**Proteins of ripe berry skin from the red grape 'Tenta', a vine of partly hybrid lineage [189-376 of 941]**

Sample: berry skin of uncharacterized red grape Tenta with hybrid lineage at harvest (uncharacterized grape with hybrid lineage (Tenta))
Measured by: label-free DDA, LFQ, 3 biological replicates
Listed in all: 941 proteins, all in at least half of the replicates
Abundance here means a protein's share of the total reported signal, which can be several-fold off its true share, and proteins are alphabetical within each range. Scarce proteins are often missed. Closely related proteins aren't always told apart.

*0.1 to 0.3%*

| gene | protein id | protein name |
| --- | --- | --- |
| Vexp-2 | Q84US9 | Expansin |
| VITISV_040172 | A5ATJ9 | DUF7705 domain-containing protein |
| VIT_04s0044g01750 | F6I0C1 | Thioredoxin reductase |
| VIT_06s0004g03890 | A5B4J3 | Histone H4 |
| VIT_06s0004g04060 | A5ARE0 | Glutelin type-D 1 |
| VIT_06s0009g02410 | F6HAD6 | Elongation factor 1-beta 1 |
| VIT_07s0005g03640 | D7U318 | Dolichyl-diphosphooligosaccharide--protein glycosyltransferase subunit 2 |
| VIT_08s0007g06480 | A5B0L5 | Plastid lipid-associated protein/fibrillin conserved domain-containing protein |
| VIT_12s0034g01860 | F6H8X5 | Uncharacterized protein |
| VIT_12s0057g00630 | A5ASG6 | Chlorophyll a-b binding protein, chloroplastic |
| VIT_14s0006g02240 | F6HSN5 | 2-hydroxyacyl-CoA lyase |
| VIT_14s0066g01550 | D7TWS2 | aldehyde dehydrogenase (NAD(+)) |
| VIT_17s0000g03620 | D7SIZ7 | 20 kDa chaperonin, chloroplastic |
| VIT_18s0001g09420 | F6GZN9 | PRISE-like Rossmann-fold domain-containing protein |
| VIT_18s0001g12730 | A5C3G7 | Gamma carbonic anhydrase 1, mitochondrial |
| VIT_18s0072g00160 | F6GY60 | Peroxidase |

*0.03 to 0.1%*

| symbol | protein id | description |
| --- | --- | --- |
| 2KGR | A5CAL1 | Glyoxylate/hydroxypyruvate/pyruvate reductase 2KGR |
| 40N03_150 | C5DB68 | Pyruvate kinase |
| ADH3 | Q9FZ00 | Alcohol dehydrogenase 3 |
| F3H | P41090 | Naringenin,2-oxoglutarate 3-dioxygenase |
| FAOMT | C7AE94 | Flavonoid 3',5'-methyltransferase |
| GST4 | Q56AY1 | Glutathione S-transferase |
| GSVIVT00031140001 | A7Q5X9 | Small ribosomal subunit protein eS1y |
| HrBP1-1 | Q5QJA4 | Harpin binding protein 1 |
| ifrl6 | Q3KN67 | Isoflavone reductase-like protein 6 |
| METK4 | A7PRJ6 | S-adenosylmethionine synthase 4 |
| PDC1 | F6GY71 | Pyruvate decarboxylase 1 |
| PFP-BETA | D7TR81 | Pyrophosphate--fructose 6-phosphate 1-phosphotransferase subunit beta |
| PIP2-2 | Q9M7B0 | Putative aquaporin PIP2-2 |
| PPO | A0A0F7G9W3 | Polyphenol oxidase |
| PPO2 | A0A024FS61 | Polyphenol_oxidase |
| psaB | Q0ZJ21 | Photosystem I P700 chlorophyll a apoprotein A2 |
| tamPAP-FB | A5AKB1 | Putative plastid lipid-associated protein |
| VITISV_003816 | A5AGQ2 | 60S acidic ribosomal protein P2B |
| VITISV_007037 | A5B126 | 40S ribosomal protein S15a |
| VITISV_008479 | A5AVI4 | DJ-1/PfpI domain-containing protein |
| VITISV_008818 | A5BVL7 | protein-disulfide reductase |
| VITISV_008875 | A5B542 | Coatomer subunit delta |
| VITISV_014207 | F6HXV5 | Subtilisin-like protease SBT1.4 |
| VITISV_021574 | A5AKT0 | Elongation factor 1-gamma 2-like |
| VITISV_021756 | A5BPX8 | PCI domain-containing protein |
| VITISV_021989 | A5BPU3 | Malate dehydrogenase [NADP], chloroplastic |
| VITISV_033255 | A5AFH5 | Cysteine synthase |
| VITISV_036609 | A5B9P5 | Dienelactone hydrolase domain-containing protein |
| VITISV_037263 | A5BKY8 | Alpha/beta hydrolase fold-3 domain-containing protein |
| VITISV_038162 | A5B074 | RRM domain-containing protein |
| VITISV_038357 | A5BA00 | Glycine cleavage system H protein |
| VITISV_044129 | A5AQ13 | Aldehyde dehydrogenase |
| VIT_00s0187g00340 | D7TRJ7 | Fumarylacetoacetase |
| VIT_00s0194g00030 | F6HCU9 | Histidine kinase/HSP90-like ATPase domain-containing protein |
| VIT_00s0199g00170 | F6GZ61 | cysteine desulfurase |
| VIT_00s0283g00020 | D7TYP5 | Ribonuclease |
| VIT_00s0317g00050 | A5AHY0 | GST N-terminal domain-containing protein |
| VIT_00s1995g00010 | F6HX00 | phosphoenolpyruvate carboxykinase (ATP) |
| VIT_00s2576g00010 | F6H8G5 | Phosphoenolpyruvate carboxykinase (ATP) |
| VIT_00s2851g00010 | F6HDA9 | STI1 domain-containing protein |
| VIT_01s0010g02900 | D7TAR8 | Proteasome subunit beta |
| VIT_01s0150g00190 | D7TFJ4 | Uncharacterized protein |
| VIT_02s0025g00340 | D7TV61 | monodehydroascorbate reductase (NADH) |
| VIT_02s0025g00900 | F6HUQ8 | 6-phosphogluconate dehydrogenase, decarboxylating |
| VIT_02s0025g03270 | D7TVX4 | Uncharacterized protein |
| VIT_02s0025g04580 | D7TW88 | 3-hydroxy-3-methylglutaryl coenzyme A synthase |
| VIT_03s0017g01350 | D7TUA2 | 40S ribosomal protein S6 |
| VIT_03s0038g01380 | D7U5C7 | EF-hand domain-containing protein |
| VIT_03s0038g01440 | D7U5C1 | Nucleoside phosphorylase domain-containing protein |
| VIT_03s0038g01780 | F6I134 | Triosephosphate isomerase, chloroplastic |
| VIT_03s0063g00810 | F6HQD6 | Alpha/beta hydrolase fold-3 domain-containing protein |
| VIT_03s0063g02100 | D7TPX8 | Dolichyl-diphosphooligosaccharide--protein glycosyltransferase 48 kDa subunit |
| VIT_03s0063g02450 | D7TQ06 | Coatomer subunit gamma |
| VIT_03s0091g00160 | D7SXW6 | Basic secretory protease |
| VIT_03s0091g01290 | F6H684 | Glucose acyltransferase 2 |
| VIT_03s0097g00530 | F6HW56 | Heat shock 70 kDa protein, mitochondrial |
| VIT_03s0180g00010 | F6I5Z3 | Cysteine protease |
| VIT_04s0008g02460 | F6H3A8 | Plasma membrane ATPase |
| VIT_04s0008g03010 | F6H2W4 | aspartate--tRNA ligase |
| VIT_04s0044g00020 | F6I0K4 | Catalase |
| VIT_04s0079g00800 | D7TA50 | DJ-1/PfpI domain-containing protein |
| VIT_05s0020g03180 | A5AEB4 | Photosystem I reaction center subunit II, chloroplastic |
| VIT_05s0020g03450 | F6HDQ2 | 40S ribosomal protein S18 |
| VIT_05s0020g04900 | D7T7A4 | Ureidoglycolate hydrolase |
| VIT_05s0051g00650 | F6HS56 | Probable voltage-gated potassium channel subunit beta |
| VIT_05s0051g00720 | D7TS82 | acetyl-CoA C-acyltransferase |
| VIT_05s0094g01550 | A5BXT5 | Guanosine nucleotide diphosphate dissociation inhibitor |
| VIT_06s0004g00240 | D7SLM9 | RuBisCO large subunit-binding protein subunit beta, chloroplastic |
| VIT_06s0004g00480 | F6GUN1 | Tubulin alpha chain |
| VIT_06s0004g01160 | F6GUF4 | Formate--tetrahydrofolate ligase |
| VIT_06s0004g01910 | F6GU55 | Uncharacterized protein |
| VIT_06s0004g02380 | D7SL25 | NAD-dependent epimerase/dehydratase domain-containing protein |
| VIT_06s0004g03190 | D7SKV3 | Proteasome subunit beta |
| VIT_06s0004g03550 | D7SKR5 | L-ascorbate peroxidase |
| VIT_06s0004g04470 | F6GV26 | Heat shock cognate 70 kDa protein |
| VIT_06s0004g06020 | D7SK33 | Alpha-1,4 glucan phosphorylase |
| VIT_06s0004g06610 | D7SJX8 | Peptidyl-prolyl cis-trans isomerase |
| VIT_06s0004g08220 | F6GU75 | 26S proteasome regulatory subunit 6B homolog |
| VIT_06s0009g02790 | D7T187 | dihydropyrimidinase |
| VIT_06s0061g00460 | D7SND0 | Lactoylglutathione lyase |
| VIT_07s0104g00420 | D7TPC0 | Dienelactone hydrolase domain-containing protein |
| VIT_07s0151g00690 | A5BYC0 | Proteasome subunit beta |
| VIT_08s0007g00130 | F6HLD8 | Heat shock cognate 70 kDa protein |
| VIT_08s0007g00530 | F6HL96 | Uncharacterized protein, chloroplastic |
| VIT_08s0007g01430 | A5C9Q0 | Universal stress protein PHOS32 |
| VIT_08s0007g02580 | D7TH48 | UBC core domain-containing protein |
| VIT_08s0007g07460 | D7TI60 | CCT-theta |
| VIT_08s0040g02470 | D7TQG4 | inorganic diphosphatase |
| VIT_08s0056g00710 | F6HMU5 | HIT domain-containing protein |
| VIT_08s0058g00570 | D7SR57 | Macrophage migration inhibitory factor-like |
| VIT_08s0058g00870 | F6GXZ2 | Protein LURP-one-related 15 |
| VIT_09s0002g02560 | A5C7R4 | 60S ribosomal protein L28-2 |
| VIT_09s0002g05600 | F6HX69 | ABC transporter domain-containing protein |
| VIT_09s0002g06000 | D7U0W2 | Cytochrome c oxidase subunit 5b-2, mitochondrial |
| VIT_09s0002g08480 | D7TZC8 | Probable quinone oxidoreductase |
| VIT_10s0003g01520 | F6HMA9 | 60S ribosomal protein L11 |
| VIT_10s0042g00070 | A5BSR0 | Proteasome subunit alpha type |
| VIT_10s0116g01480 | F6H7I5 | dihydrolipoyllysine-residue succinyltransferase |
| VIT_10s0116g01540 | F6H7I9 | Aminomethyltransferase |
| VIT_11s0016g00560 | D7TCA6 | Peroxiredoxin Q |
| VIT_11s0016g02680 | F6HGX0 | asparagine--tRNA ligase |
| VIT_11s0016g03070 | F6HGY3 | Phosphotransferase |
| VIT_11s0016g03100 | F6HGK8 | 3-hydroxyisobutyrate dehydrogenase-like 1, mitochondrial |
| VIT_11s0016g04290 | F6HH42 | 3-hydroxyisobutyryl-CoA hydrolase |
| VIT_11s0037g00070 | D7U1A1 | NADP-dependent glyceraldehyde-3-phosphate dehydrogenase |
| VIT_11s0037g00180 | F6HYJ1 | Leucine aminopeptidase 2, chloroplastic |
| VIT_11s0037g00510 | F6HYK6 | Heat shock 70 kDa protein |
| VIT_11s0052g00290 | F6GXJ2 | 60S ribosomal protein L7-4 |
| VIT_11s0052g01030 | D7SQ96 | Mitochondrial outer membrane protein porin 6 |
| VIT_11s0065g00320 | D7T0M7 | Proteasome subunit beta |
| VIT_12s0028g02340 | A5AGN5 | Ketol-acid reductoisomerase |
| VIT_12s0028g03130 | E0CTI4 | 26S proteasome non-ATPase regulatory subunit 2 homolog |
| VIT_12s0028g03380 | F6H5F0 | ADP/ATP translocase |
| VIT_12s0057g01270 | D7TD95 | AMP-dependent synthetase/ligase domain-containing protein |
| VIT_12s0059g01060 | F6HID6 | Fatty acid hydroperoxide lyase 1 |
| VIT_13s0019g00250 | F6HN96 | Large ribosomal subunit protein uL23 N-terminal domain-containing protein |
| VIT_13s0019g03170 | F6HNM6 | SHSP domain-containing protein |
| VIT_13s0019g05370 | F6HNA5 | Histone H2B |
| VIT_13s0047g01160 | D7TF52 | 60S ribosomal protein L13 |
| VIT_13s0064g01390 | F6HB97 | 60S ribosomal protein L6 |
| VIT_13s0067g03800 | F6HC13 | Cytochrome c oxidase subunit 6b-1 |
| VIT_13s0073g00120 | A5BHY1 | 40S ribosomal protein S17 |
| VIT_13s0074g00770 | D7UBY5 | HMA domain-containing protein |
| VIT_13s0106g00790 | D7TXN8 | Diphosphomevalonate decarboxylase |
| VIT_13s0158g00140 | F6HHX2 | Sec16 Sec23-binding domain-containing protein |
| VIT_14s0006g03200 | D7TT48 | T-complex protein 1 subunit zeta 1 |
| VIT_14s0060g01930 | A5BIA1 | Large ribosomal subunit protein uL15/eL18 domain-containing protein |
| VIT_14s0060g02260 | D7U9U7 | AAA+ ATPase domain-containing protein |
| VIT_14s0066g01340 | F6HUZ8 | Single-stranded DNA binding protein Ssb-like OB fold domain-containing protein |
| VIT_14s0068g00680 | F6H409 | Glyceraldehyde-3-phosphate dehydrogenase |
| VIT_14s0068g01260 | F6H440 | Mitochondrial phosphate carrier protein 3, mitochondrial |
| VIT_14s0068g01280 | D7SVJ2 | V-type proton ATPase subunit C |
| VIT_14s0108g00010 | A5BE54 | Mitochondrial outer membrane protein porin of 34 kDa |
| VIT_15s0021g00500 | D7SM51 | Malic enzyme |
| VIT_15s0021g01420 | D7SLZ5 | Hyaluronan/mRNA-binding protein domain-containing protein |
| VIT_15s0046g01760 | D7UCH9 | Reticulon-like protein |
| VIT_15s0046g02040 | D7UCF7 | CAAX prenyl protease |
| VIT_15s0046g02300 | D7UCD0 | Cysteine synthase |
| VIT_15s0046g03180 | D7UC61 | Remorin |
| VIT_15s0046g03520 | D7UC38 | Phosphomannomutase |
| VIT_15s0046g03580 | D7UC33 | Short-chain dehydrogenase/reductase |
| VIT_15s0046g03670 | D7UC26 | Malic enzyme |
| VIT_15s0048g00420 | D7U7W7 | arginase |
| VIT_16s0039g01680 | D7T7L7 | phosphoenolpyruvate carboxykinase (ATP) |
| VIT_16s0050g01160 | F6H6C2 | Plectin/eS10 N-terminal domain-containing protein |
| VIT_16s0098g01200 | E0CVA1 | Probable 6-phosphogluconolactonase |
| VIT_16s0100g01280 | A5C997 | Cytochrome b5 heme-binding domain-containing protein |
| VIT_17s0000g00160 | D7SH83 | glycine--tRNA ligase |
| VIT_17s0000g00290 | D7SH72 | Alpha-mannosidase |
| VIT_17s0000g00580 | A5BNP0 | EF-hand domain-containing protein |
| VIT_17s0000g01730 | D7SGV3 | adenylate kinase |
| VIT_17s0000g05030 | F6GTE2 | UDP-arabinopyranose mutase |
| VIT_17s0000g05800 | D7SIE8 | Aldehyde dehydrogenase domain-containing protein |
| VIT_17s0000g06980 | A5C4J2 | 40S ribosomal protein S19-3 |
| VIT_17s0000g07640 | D7SHY4 | Uncharacterized protein |
| VIT_17s0000g09840 | F6GTM7 | Adenosylhomocysteinase |
| VIT_17s0053g00120 | D7TXP9 | Succinate--CoA ligase |
| VIT_18s0001g00760 | E0CQV6 | Plastocyanin |
| VIT_18s0001g01490 | A5ASV7 | Uncharacterized protein |
| VIT_18s0001g01640 | E0CR04 | UTP-monosaccharide-1-phosphate uridylyltransferase |
| VIT_18s0001g05720 | E0CRL1 | 14-3-3 domain-containing protein |
| VIT_18s0001g12370 | E0CQ39 | Glucose-6-phosphate isomerase |
| VIT_18s0001g12760 | F6H059 | Proteasome subunit alpha type |
| VIT_18s0122g01320 | D7UD99 | Catalase |
| VIT_19s0014g01390 | F6H2N7 | phosphoenolpyruvate carboxylase |
| VIT_19s0014g01420 | F6H2P0 | 14-3-3 domain-containing protein |
| VIT_19s0014g01710 | E0CSC2 | EF-hand domain-containing protein |
| VIT_19s0014g03130 | E0CSN8 | DUF3700 domain-containing protein |
| VIT_19s0015g01090 | F6I581 | Uncharacterized protein |
| VIT_19s0085g00880 | F6H9T6 | Succinate-semialdehyde dehydrogenase |
| VIT_19s0085g01030 | F6H9S5 | Metacaspase-5 |
| VIT_19s0093g00190 | F6HR74 | glutathione transferase |